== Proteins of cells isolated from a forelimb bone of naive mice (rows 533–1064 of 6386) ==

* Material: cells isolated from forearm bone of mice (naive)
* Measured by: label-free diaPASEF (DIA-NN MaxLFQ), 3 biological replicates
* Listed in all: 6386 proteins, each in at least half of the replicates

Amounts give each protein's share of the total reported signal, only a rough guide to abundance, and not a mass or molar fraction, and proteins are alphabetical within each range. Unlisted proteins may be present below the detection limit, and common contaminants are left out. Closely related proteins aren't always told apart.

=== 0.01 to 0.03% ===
Gene	Protein
Aars1	Alanine--tRNA ligase, cytoplasmic
Acat1	Acetyl-CoA acetyltransferase, mitochondrial
Acin1	Apoptotic chromatin condensation inducer in the nucleus
Acly	ATP-citrate synthase
Acp5	Tartrate-resistant acid phosphatase type 5
Acrbp	Acrosin-binding protein
Actl6a	Actin-like protein 6A
Actn2	Alpha-actinin-2
Actr1a/Actr1b	Alpha-centractin
Actr2	Actin-related protein 2
Ada	Adenosine deaminase
Adar	Double-stranded RNA-specific adenosine deaminase
Adgre5	Adhesion G protein-coupled receptor E5
Adk	Adenosine kinase
Adpgk	ADP-dependent glucokinase
Adss2	Adenylosuccinate synthetase isozyme 2
Aff4	AF4/FMR2 family member 4
Afg3l2	Mitochondrial inner membrane m-AAA protease component AFG3L2
Ago2	Protein argonaute-2
Ahsa1	Activator of 90 kDa heat shock protein ATPase homolog 1
Ak1	Adenylate kinase isoenzyme 1
Akap11	A kinase (PRKA) anchor protein 11
Akr1a1	Aldo-keto reductase family 1 member A1
Akr1b1	Aldo-keto reductase family 1 member B1
Alad	Delta-aminolevulinic acid dehydratase
Aldh1a1	Aldehyde dehydrogenase 1A1
Aldh3b1	Aldehyde dehydrogenase family 3 member B1
Aldh9a1	4-trimethylaminobutyraldehyde dehydrogenase
Ank1	Ankyrin-1
Ank2	Ankyrin-2
Ank3	Ankyrin-3
Anp32e	Acidic leucine-rich nuclear phosphoprotein 32 family member E
Anxa7	Annexin A7
Ap2m1	AP-2 complex subunit mu
Apex1	DNA repair nuclease/redox regulator APEX1
Api5	Apoptosis inhibitor 5
Arf3/Arf1/Arf2	ADP-ribosylation factor 3
Arglu1	Arginine and glutamate-rich protein 1
Arhgap1	Rho GTPase-activating protein 1
Arhgef1	Rho guanine nucleotide exchange factor 1
Arhgef6	Rho guanine nucleotide exchange factor 6
Arl8a/Arl8b	ADP-ribosylation factor-like protein 8A
Asah1	Acid ceramidase
Ass1	Argininosuccinate synthase
Atp1a1	Sodium/potassium-transporting ATPase subunit alpha-1
Atp5f1d	ATP synthase F(1) complex subunit delta, mitochondrial
Atp5f1e	ATP synthase F(1) complex subunit epsilon, mitochondrial
Atp5me	ATP synthase F(0) complex subunit e, mitochondrial
Atp5mf	ATP synthase F(0) complex subunit f, mitochondrial
Atp5pb	ATP synthase peripheral stalk subunit b, mitochondrial
Atp5po	ATP synthase peripheral stalk subunit OSCP, mitochondrial
Atp6v0d1	V-type proton ATPase subunit d 1
Atp6v1b2	V-type proton ATPase subunit B, brain isoform
Atp6v1e1	V-type proton ATPase subunit E 1
Atxn2l	Ataxin-2-like protein
Blvra	Biliverdin reductase A
Bnc2	Zinc finger protein basonuclin-2
Bpgm	Bisphosphoglycerate mutase
Bzw1	eIF5-mimic protein 2
C4b	Complement C4-B
Cacybp	Calcyclin-binding protein
Calu	Calumenin
Caprin1	Caprin-1
Carhsp1	Calcium-regulated heat stable protein 1
Cbr1	Carbonyl reductase [NADPH] 1
Cbx3	Chromobox protein homolog 3
Ccdc152	Coiled-coil domain-containing 152
Ccdc180	Coiled-coil domain-containing 180
Cct5	T-complex protein 1 subunit epsilon
Cct6a	T-complex protein 1 subunit zeta
Cct7	T-complex protein 1 subunit eta
Cd9	CD9 antigen
Cdh19	Cadherin 19, type 2
Cdk5rap2	CDK5 regulatory subunit-associated protein 2
Cdv3	Protein CDV3
Celsr2	Cadherin EGF LAG seven-pass G-type receptor 2
Cep350	Centrosome-associated protein 350
Cfap36	Cilia- and flagella-associated protein 36
Cfap410	Cilia- and flagella-associated protein 410
Chi3l1	Chitinase-3-like protein 1
Clint1	Clathrin interactor 1
Cmpk2	UMP-CMP kinase 2, mitochondrial
Cmtm7	CKLF-like MARVEL transmembrane domain-containing protein 7
Cnbp	CCHC-type zinc finger nucleic acid binding protein
Cndp2	Cytosolic non-specific dipeptidase
Copb2	Coatomer subunit beta'
Coro7	Coronin-7
Cox7c	Cytochrome c oxidase subunit 7C, mitochondrial
Cpne3	Copine-3
Cpox	Oxygen-dependent coproporphyrinogen-III oxidase, mitochondrial
Cpsf1	Cleavage and polyadenylation specificity factor subunit 1
Cse1l	Exportin-2
Csrp1	Cysteine and glycine-rich protein 1
Cyb5r3	NADH-cytochrome b5 reductase 3
Cyba	Cytochrome b-245 light chain
Cybb	NADPH oxidase 2
Cycs	Cytochrome c, somatic
D1Pas1/Ddx3y/Ddx3x	Putative ATP-dependent RNA helicase Pl10
Dbnl	Drebrin-like protein
Dcp1a	mRNA-decapping enzyme 1A
Dcps	m7GpppX diphosphatase
Dctn2	Dynactin subunit 2
Ddah1	N(G),N(G)-dimethylarginine dimethylaminohydrolase 1
Ddb1	DNA damage-binding protein 1
Ddx1	ATP-dependent RNA helicase DDX1
Ddx17	Probable ATP-dependent RNA helicase DDX17
Ddx21	Nucleolar RNA helicase 2
Ddx39b	Spliceosome RNA helicase Ddx39b
Dek	Protein DEK
Dhfr	Dihydrofolate reductase
Dhx9	ATP-dependent RNA helicase A
Dlg5	Disks large homolog 5
Dnaja1	DnaJ homolog subfamily A member 1
Dnaja2	DnaJ homolog subfamily A member 2
Dnajc25	DnaJ homolog subfamily C member 25
Dnajc8	DnaJ homolog subfamily C member 8
Dnm3	Dynamin-3
Dnmt1	DNA (cytosine-5)-methyltransferase 1
Dok3	Docking protein 3
Dpp3	Dipeptidyl peptidase 3
Dpysl2	Dihydropyrimidinase-related protein 2
Dut	Deoxyuridine 5'-triphosphate nucleotidohydrolase
Dync1h1	Cytoplasmic dynein 1 heavy chain 1
Dync2h1	Cytoplasmic dynein 2 heavy chain 1
Ear6	Ear6 protein
Echs1	Enoyl-CoA hydratase, mitochondrial
Ehd1	EH domain-containing protein 1
Eif2s1	Eukaryotic translation initiation factor 2 subunit 1
Eif3a	Eukaryotic translation initiation factor 3 subunit A
Eif3c	Eukaryotic translation initiation factor 3 subunit C
Eif3d	Eukaryotic translation initiation factor 3 subunit D
Eif3e	Eukaryotic translation initiation factor 3 subunit E
Eif3f	Eukaryotic translation initiation factor 3 subunit F
Eif3i	Eukaryotic translation initiation factor 3 subunit I
Eif3l	Eukaryotic translation initiation factor 3 subunit L
Eif4a1	Eukaryotic initiation factor 4A-I
Eif4a3	Eukaryotic initiation factor 4A-III
Eif4b	Eukaryotic translation initiation factor 4B
Eif4e	Eukaryotic translation initiation factor 4E
Eif4g1	Eukaryotic translation initiation factor 4 gamma 1
Eif5	Eukaryotic translation initiation factor 5
Elob	Elongin-B
Emd	Emerin
Eno2	Gamma-enolase
Enpep	Glutamyl aminopeptidase
Eny2	Transcription and mRNA export factor ENY2
Epb41	Protein 4.1
Ephb6	Ephrin type-B receptor 6
Eprs1	Bifunctional glutamate/proline--tRNA ligase
Erp44	Endoplasmic reticulum resident protein 44
Esyt1	Extended synaptotagmin-1
Etfa	Electron transfer flavoprotein subunit alpha, mitochondrial
Ethe1	Persulfide dioxygenase ETHE1, mitochondrial
Evi2b	Protein EVI2B
Ewsr1	RNA-binding protein EWS
F13a1	Coagulation factor XIII A chain
Fabp4	Fatty acid-binding protein, adipocyte
Fam107b	Protein FAM107B
Fam184a	Family with sequence similarity 184, member A
Fat1	FAT atypical cadherin 1
Fech	Ferrochelatase, mitochondrial
Fen1	Flap endonuclease 1
Fermt3	Fermitin family homolog 3
Fkbp2	Peptidyl-prolyl cis-trans isomerase FKBP2
Fkbp4	Peptidyl-prolyl cis-trans isomerase FKBP4
Fmnl1	Formin-like protein 1
Fmod	Fibromodulin
Fn1	Fibronectin
Fubp1	Far upstream element-binding protein 1
G3bp1	Ras GTPase-activating protein-binding protein 1
Gab3	GRB2-associated-binding protein 3
Gabrb2	Gamma-aminobutyric acid receptor subunit beta-2
Ganab	Neutral alpha-glucosidase AB
Gar1	H/ACA ribonucleoprotein complex subunit 1
Gart	Trifunctional purine biosynthetic protein adenosine-3
Gatd3	Glutamine amidotransferase-like class 1 domain-containing protein 3, mitochondrial
Gca	Grancalcin
Glrx	Glutaredoxin-1
Gm2a	Ganglioside GM2 activator
Gmfb	Glia maturation factor beta
Gnai2	Guanine nucleotide-binding protein G(i) subunit alpha-2
Gpd1l	Glycerol-3-phosphate dehydrogenase 1-like protein
Grb2	Growth factor receptor-bound protein 2
Grk3/Grk2	G protein-coupled receptor kinase 3
H2-Ab1	H-2 class II histocompatibility antigen, A-D beta chain
H2-L	H-2 class I histocompatibility antigen, L-D alpha chain
H2ac21	Histone H2A type 2-B
H2bc26/H2bu2	Histone H2B type 3-B
Hadh	Hydroxyacyl-coenzyme A dehydrogenase, mitochondrial
Hars1	Histidine--tRNA ligase, cytoplasmic
Hbb-b2	Hemoglobin subunit beta-2
Hdgf	Hepatoma-derived growth factor
Helb	DNA helicase B
Hemgn	Hemogen
Herc1	HECT and RLD domain-containing E3 ubiquitin protein ligase family member 1
Hk1	Hexokinase-1
Hnrnpdl	Heterogeneous nuclear ribonucleoprotein D-like
Hnrnph1	Heterogeneous nuclear ribonucleoprotein H
Hnrnpul2	Heterogeneous nuclear ribonucleoprotein U-like protein 2
Hp1bp3	Heterochromatin protein 1-binding protein 3
Hpcal1	Hippocalcin-like protein 1
Hprt1	Hypoxanthine-guanine phosphoribosyltransferase
Hspa1l/Hspa1b	Heat shock 70 kDa protein 1-like
Hyou1	Hypoxia up-regulated protein 1
Igtp	Immunity-related GTPase family M protein 3
Il16	Pro-interleukin-16
Immt	MICOS complex subunit Mic60
Impa1	Inositol monophosphatase 1
Impdh2	Inosine-5'-monophosphate dehydrogenase 2
Ipo5	Importin-5
Isg15	Ubiquitin-like protein ISG15
Itga2b	Integrin alpha-IIb
Itgal	Integrin alpha-L
Itgb1	Integrin beta-1
Itgb2l	Integrin beta-2-like protein
Itgb3	Integrin beta-3
Itgb7	Integrin beta-7
Itih3	Inter-alpha-trypsin inhibitor heavy chain H3
Itpa	Inosine triphosphate pyrophosphatase
Kars1	Lysine--tRNA ligase
Kctd12	BTB/POZ domain-containing protein KCTD12
Khdrbs1	KH domain-containing, RNA-binding, signal transduction-associated protein 1
Kif5a	Kinesin heavy chain isoform 5A
Klhdc9	Kelch domain-containing protein 9
L3hypdh	Trans-L-3-hydroxyproline dehydratase
Lama2	Laminin subunit alpha-2
Lamp1	Lysosome-associated membrane glycoprotein 1
Lasp1	LIM and SH3 domain protein 1
Ldhb	L-lactate dehydrogenase B chain
Lgals9	Galectin-9
Lman2	Vesicular integral-membrane protein VIP36
Lrp1b	Low-density lipoprotein receptor-related protein 1B
Lsm3	U6 snRNA-associated Sm-like protein LSm3
Lsm6	U6 snRNA-associated Sm-like protein LSm6
Lum	Lumican
Luzp1	Leucine zipper protein 1
Ly6c2	Lymphocyte antigen 6C2
Lypla2	Acyl-protein thioesterase 2
M6pr	Cation-dependent mannose-6-phosphate receptor
Magoh/Magohb	Protein mago nashi homolog
Man2b1	Lysosomal alpha-mannosidase
Map1lc3a/Map1lc3b	Microtubule-associated protein 1 light chain 3 alpha
Mapk1	Mitogen-activated protein kinase 1
Mapk14	Mitogen-activated protein kinase 14
Mapk3	Mitogen-activated protein kinase 3
Mapre1	Microtubule-associated protein RP/EB family member 1
Matr3	Matrin-3
Mb	Myoglobin
Mcemp1	Mast cell-expressed membrane protein 1
Mcm2	DNA replication licensing factor MCM2
Mcm4	DNA replication licensing factor MCM4
Mcm5	DNA replication licensing factor MCM5
Mcm6	DNA replication licensing factor MCM6
Mcm7	DNA replication licensing factor MCM7
Mcpt8	Mast cell protease 8
Mfhas1	Malignant fibrous histiocytoma-amplified sequence 1 homolog
Mki67	Proliferation marker protein Ki-67
Msra	Mitochondrial peptide methionine sulfoxide reductase
Mta2	Metastasis-associated protein MTA2
Mtpn	Myotrophin
Mtrex	Exosome RNA helicase MTR4
Mybbp1a	Myb-binding protein 1A
Myg1	MYG1 exonuclease
Myh14	Myosin-14
Myl3	Myosin light chain 3
Mylk	Myosin light chain kinase, smooth muscle
Myo1f	Unconventional myosin-If
Myo9a	Unconventional myosin-IXa
Nampt	Nicotinamide phosphoribosyltransferase
Nap1l4	Nucleosome assembly protein 1-like 4
Napsa	Napsin-A
Nars1	Asparagine--tRNA ligase, cytoplasmic
Ncf4	Neutrophil cytosol factor 4
Ndufa10	NADH dehydrogenase [ubiquinone] 1 alpha subcomplex subunit 10, mitochondrial
Ndufb4	NADH dehydrogenase [ubiquinone] 1 beta subcomplex subunit 4
Ndufs1	NADH-ubiquinone oxidoreductase 75 kDa subunit, mitochondrial
Ndufs2	NADH dehydrogenase [ubiquinone] iron-sulfur protein 2, mitochondrial
Ndufs3	NADH dehydrogenase [ubiquinone] iron-sulfur protein 3, mitochondrial
Ndufs4	NADH dehydrogenase [ubiquinone] iron-sulfur protein 4, mitochondrial
Necap2	Adaptin ear-binding coat-associated protein 2
Nherf1	Na(+)/H(+) exchange regulatory cofactor NHE-RF1
Niban1	Protein Niban 1
Nono	Non-POU domain-containing octamer-binding protein
Nsf	Vesicle-fusing ATPase
Nsfl1c	NSFL1 cofactor p47
Nt5c	5'(3')-deoxyribonucleotidase, cytosolic type
Nt5c3a	Cytosolic 5'-nucleotidase 3A
Nucb1	Nucleobindin-1
Nudc	Nuclear migration protein nudC
Nup98	Nuclear pore complex protein Nup98-Nup96
Nutf2	Nuclear transport factor 2
Oat	Ornithine aminotransferase, mitochondrial
Ola1	Obg-like ATPase 1
Otub1	Ubiquitin thioesterase OTUB1
Oxsr1	Serine/threonine-protein kinase OSR1
Pabpc4	Polyadenylate-binding protein
Pabpc6	Polyadenylate-binding protein
Pafah1b1	Platelet-activating factor acetylhydrolase IB subunit beta
Pafah1b2	Platelet-activating factor acetylhydrolase IB subunit alpha2
Pafah1b3	Platelet-activating factor acetylhydrolase IB subunit alpha1
Paics	Bifunctional phosphoribosylaminoimidazole carboxylase/phosphoribosylaminoimidazole succinocarboxamide synthetase
Pak2	Serine/threonine-protein kinase PAK 2
Pard3	Partitioning defective 3 homolog
Parvg	Gamma-parvin
Pcbp2	Poly(rC)-binding protein 2
Pcbp3/Pcbp1/Pcbp2	Poly(rC)-binding protein 3
Pcdh8	Protocadherin-8
Pck2	Phosphoenolpyruvate carboxykinase [GTP], mitochondrial
Pcnp	PEST proteolytic signal-containing nuclear protein
Pdcd10	Programmed cell death protein 10
Pde1a	Dual specificity calcium/calmodulin-dependent 3',5'-cyclic nucleotide phosphodiesterase 1A
Pdhb	Pyruvate dehydrogenase E1 component subunit beta, mitochondrial
Pdlim1	PDZ and LIM domain protein 1
Pdlim5	PDZ and LIM domain protein 5
Pex1	Peroxisomal ATPase PEX1
Pfdn6	Prefoldin subunit 6
Pgk2	Phosphoglycerate kinase 2
Pgm1	Phosphoglucomutase-1
Pgrmc1	Membrane-associated progesterone receptor component 1
Phf5a	PHD finger-like domain-containing protein 5A
Plbd1	Phospholipase B-like 1
Pld3	5'-3' exonuclease PLD3
Pld4	5'-3' exonuclease PLD4
Plec	Plectin
Plin3	Perilipin-3
Plppr1	Phospholipid phosphatase-related protein type 1
Pml	Protein PML
Pmm2	Phosphomannomutase 2
Pnkp	Bifunctional polynucleotide phosphatase/kinase
Pnpo	Pyridoxine-5'-phosphate oxidase
Por	NADPH--cytochrome P450 reductase
Ppa1	Inorganic pyrophosphatase
Ppid	Peptidyl-prolyl cis-trans isomerase D
Ppp1ca/Ppp1cb/Ppp1cc	Serine/threonine-protein phosphatase PP1-alpha catalytic subunit
Ppp2cb/Ppp2ca	Serine/threonine-protein phosphatase 2A catalytic subunit beta isoform
Ppp2r1a	Serine/threonine-protein phosphatase 2A 65 kDa regulatory subunit A alpha isoform
Pram1	PML-RARA-regulated adapter molecule 1
Prkcd	Protein kinase C delta type
Prpf19	Pre-mRNA-processing factor 19
Prps1	Ribose-phosphate pyrophosphokinase 1
Prss34	Mast cell protease-11
Psma2	Proteasome subunit alpha type-2
Psma3	Proteasome subunit alpha type-3
Psma7	Proteasome subunit alpha type-7
Psma8/Psma7	Proteasome subunit alpha type-8
Psmb10	Proteasome subunit beta type-10
Psmb2	Proteasome subunit beta type-2
Psmb4	Proteasome subunit beta type-4
Psmc1	26S proteasome regulatory subunit 4
Psmc2	26S proteasome regulatory subunit 7
Psmc3	26S proteasome regulatory subunit 6A
Psmc4	26S proteasome regulatory subunit 6B
Psmc5	26S proteasome regulatory subunit 8
Psmc6	26S proteasome regulatory subunit 10B
Psmd1	26S proteasome non-ATPase regulatory subunit 1
Psmd11	26S proteasome non-ATPase regulatory subunit 11
Psmd13	26S proteasome non-ATPase regulatory subunit 13
Psmd2	26S proteasome non-ATPase regulatory subunit 2
Psmd6	26S proteasome non-ATPase regulatory subunit 6
Psmd8	26S proteasome non-ATPase regulatory subunit 8
Psmd9	26S proteasome non-ATPase regulatory subunit 9
Psme2	Proteasome activator complex subunit 2
Psmf1	Proteasome inhibitor PI31 subunit
Ptbp2	Polypyrimidine tract-binding protein 2
Ptbp3	Polypyrimidine tract-binding protein 3
Ptgr1	Prostaglandin reductase 1
Ptpa	Serine/threonine-protein phosphatase 2A activator
Ptprcap	Protein tyrosine phosphatase receptor type C-associated protein
Ptprd	Receptor-type tyrosine-protein phosphatase delta
Pycard	Apoptosis-associated speck-like protein containing a CARD
Pzp	Pregnancy zone protein
R3hdm1	R3H domain-containing 1
Rab10	Ras-related protein Rab-10
Rab14	Ras-related protein Rab-14
Rab43	Ras-related protein Rab-43
Rab5c	Ras-related protein Rab-5C
Rab6a/Rab6b	Ras-related protein Rab-6A
Rac1	Ras-related C3 botulinum toxin substrate 1
Rad23b	UV excision repair protein RAD23 homolog B
Raly	RNA-binding protein Raly
Rangap1	Ran GTPase-activating protein 1
Rbm25	RNA-binding protein 25
Rbm3	RNA-binding protein 3
Rbm8a	RNA-binding protein 8A
Rbmxl1	RNA binding motif protein, X-linked-like-1
Rcc1	Regulator of chromosome condensation
Rfc4	Replication factor C subunit 4
Rhoa	Transforming protein RhoA
Ripor2	Rho family-interacting cell polarization regulator 2
Rnf213	E3 ubiquitin-protein ligase RNF213
Rnh1	Ribonuclease inhibitor
Rpia	Ribose-5-phosphate isomerase
Rpl10	Large ribosomal subunit protein uL16
Rpl14	Large ribosomal subunit protein eL14
Rpl15	Large ribosomal subunit protein eL15
Rpl18	Large ribosomal subunit protein eL18
Rpl21	Large ribosomal subunit protein eL21
Rpl23	Large ribosomal subunit protein uL14
Rpl24	Large ribosomal subunit protein eL24
Rpl27a	Large ribosomal subunit protein uL15
Rpl3	Large ribosomal subunit protein uL3
Rpl35	Large ribosomal subunit protein uL29
Rpl4	Large ribosomal subunit protein uL4
Rpl7	Large ribosomal subunit protein uL30
Rpl9	Large ribosomal subunit protein uL6
Rpn2	Dolichyl-diphosphooligosaccharide--protein glycosyltransferase subunit 2
Rprd1b	Regulation of nuclear pre-mRNA domain-containing protein 1B
Rps16	Small ribosomal subunit protein uS9
Rps17	Small ribosomal subunit protein eS17
Rps2	Small ribosomal subunit protein uS5
Rps26	Small ribosomal subunit protein eS26
Rsu1	Ras suppressor protein 1
Rtn1	Reticulon-1
Rtn3	Reticulon-3
Rusc1	AP-4 complex accessory subunit RUSC1
Ruvbl1	RuvB-like 1
Ruvbl2	RuvB-like 2
S100a13	Protein S100-A13
Samhd1	Deoxynucleoside triphosphate triphosphohydrolase SAMHD1
Sap18	Histone deacetylase complex subunit SAP18
Sars1	Serine--tRNA ligase, cytoplasmic
Sec31b	Protein transport protein Sec31B
Selenbp1	Methanethiol oxidase
Sepsecs	O-phosphoseryl-tRNA(Sec) selenium transferase
Septin7	Septin-7
Septin9	Septin-9
Serbp1	SERPINE1 mRNA-binding protein 1
Sf3a1	Splicing factor 3A subunit 1
Sf3a3	Splicing factor 3A subunit 3
Sf3b1	Splicing factor 3B subunit 1
Sf3b2	Splicing factor 3B subunit 2
Sf3b3	Splicing factor 3B subunit 3
Sh3bgrl	Adapter Sh3bgrl
Sh3gl2	Endophilin-A1
Sh3kbp1	SH3 domain-containing kinase-binding protein 1
Shmt2	Serine hydroxymethyltransferase, mitochondrial
Sirpa	Tyrosine-protein phosphatase non-receptor type substrate 1
Skp1	S-phase kinase-associated protein 1
Slc25a3	Solute carrier family 25 member 3
Slc3a2	Amino acid transporter heavy chain SLC3A2
Smap1	Stromal membrane-associated protein 1
Smarca1/Smarca5	SWI/SNF-related matrix-associated actin-dependent regulator of chromatin subfamily A member 1
Smc1a	Structural maintenance of chromosomes protein 1A
Smc2	Structural maintenance of chromosomes protein 2
Smpd2	Sphingomyelin phosphodiesterase 2
Snap23	Synaptosomal-associated protein 23
Snca	Alpha-synuclein
Snd1	Staphylococcal nuclease domain-containing protein 1
Snrnp70	U1 small nuclear ribonucleoprotein 70 kDa
Snrpa	U1 small nuclear ribonucleoprotein A
Snrpa1	U2 small nuclear ribonucleoprotein A'
Snrpd3	Small nuclear ribonucleoprotein Sm D3
Snrpg	Small nuclear ribonucleoprotein G
Snx3	Sorting nexin-3
Sod2	Superoxide dismutase [Mn], mitochondrial
Sp100	Nuclear autoantigen Sp-100
Spn	Leukosialin
Srrt	Serrate RNA effector molecule homolog
Srsf11	Serine and arginine-rich-splicing factor 11
Srsf5	Serine/arginine-rich splicing factor 5
Srsf6	Serine/arginine-rich splicing factor 6
Ssb	Lupus La protein homolog
Ssr4	Translocon-associated protein subunit delta
Ssrp1	FACT complex subunit SSRP1
St13	Hsc70-interacting protein
Stat1	Signal transducer and activator of transcription 1
Stim1	Stromal interaction molecule 1
Stmn2	Stathmin-2
Stt3a	Dolichyl-diphosphooligosaccharide--protein glycosyltransferase subunit STT3A
Sucla2	Succinate--CoA ligase [ADP-forming] subunit beta, mitochondrial
Syn2	Synapsin-2
Syne1	Nesprin-1
Syt7	Synaptotagmin-7
Szt2	KICSTOR complex protein SZT2
Taf1	Transcription initiation factor TFIID subunit 1
Taf6l	TAF6-like RNA polymerase II p300/CBP-associated factor-associated factor 65 kDa subunit 6L
Tardbp	TAR DNA-binding protein 43
Tcea1	Transcription elongation factor A protein 1
Tecr	Very-long-chain enoyl-CoA reductase
Tekt2	Tektin-2
Tf	Serotransferrin
Thrap3	Thyroid hormone receptor-associated protein 3
Thy1	Thy-1 membrane glycoprotein
Tmem43	Transmembrane protein 43
Tmod3	Tropomodulin-3
Tmx3	Protein disulfide-isomerase TMX3
Tnni2	Troponin I, fast skeletal muscle
Tomm70	Mitochondrial import receptor subunit TOM70
Top1	DNA topoisomerase 1
Tpd52	Tumor protein D52
Tpd52l2	Tumor protein D54
Tpm4	Tropomyosin alpha-4 chain
Tpt1	Translationally-controlled tumor protein
Tra2b	Transformer-2 protein homolog beta
Trip12	E3 ubiquitin-protein ligase TRIP12
Trmt112	Multifunctional methyltransferase subunit TRM112-like protein
Ttf1	Transcription termination factor 1
Ttn	Titin
Tubb2a/Tubb2b	Tubulin beta-2A chain
Tubb4a	Tubulin beta-4A chain
Tubb4b/Tubb5/Tubb2a/…	Tubulin beta-4B chain
Twf2	Twinfilin-2
Txndc12	Thioredoxin domain-containing protein 12
Txndc17	Thioredoxin domain-containing protein 17
Txndc5	Thioredoxin domain-containing protein 5
U2af1	Splicing factor U2AF 35 kDa subunit
U2af2	Splicing factor U2AF 65 kDa subunit
Uap1l1	UDP-N-acetylhexosamine pyrophosphorylase-like protein 1
Uba1	Ubiquitin-like modifier-activating enzyme 1
Uba2	SUMO-activating enzyme subunit 2
Ubqln1	Ubiquilin-1
Ubxn2b	UBX domain-containing protein 2B
Uqcr10	Cytochrome b-c1 complex subunit 9
Uqcrc2	Cytochrome b-c1 complex subunit 2, mitochondrial
Uri1	Unconventional prefoldin RPB5 interactor
Usp5	Ubiquitin carboxyl-terminal hydrolase 5
Uvrag	UV radiation resistance-associated protein
Vamp5	Vesicle-associated membrane protein 5
Vamp8	Vesicle-associated membrane protein 8
Vapb	Vesicle-associated membrane protein-associated protein B
Vars1	Valine--tRNA ligase
Vat1	Synaptic vesicle membrane protein VAT-1 homolog
Vps35	Vacuolar protein sorting-associated protein 35
Vps9d1	VPS9 domain-containing protein 1
Vrk1	Serine/threonine-protein kinase VRK1
Vsir	V-type immunoglobulin domain-containing suppressor of T-cell activation
Wasf2	Actin-binding protein WASF2
Xrn1	5'-3' exoribonuclease 1
Ywhag	14-3-3 protein gamma
Ywhah	14-3-3 protein eta
Zfand1	AN1-type zinc finger protein 1
Zyx	Zyxin